== Zea mays 60S ribosomal protein L13a-1 (ZEAMMB73_Zm00001d034059) ==

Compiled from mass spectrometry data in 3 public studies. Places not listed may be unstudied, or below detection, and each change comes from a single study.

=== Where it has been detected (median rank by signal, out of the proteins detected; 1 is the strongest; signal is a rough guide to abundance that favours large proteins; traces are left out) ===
root  rank 1300 of 2200 (1 study)

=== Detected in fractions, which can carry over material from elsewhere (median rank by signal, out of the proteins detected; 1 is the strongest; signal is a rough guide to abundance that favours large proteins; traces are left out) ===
leaf, depleted of abundant proteins  rank 350 of 2100 (1 study)

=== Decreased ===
water stress vs well-watered, in leaves of drought-sensitive popcorn inbred line L61 (Zea mays var. everta): quantified only in sensitive irrigated (n=3)
water stress vs well-watered, in leaves of drought-tolerant popcorn inbred line L71 (Zea mays var. everta): 4.8x (n=3)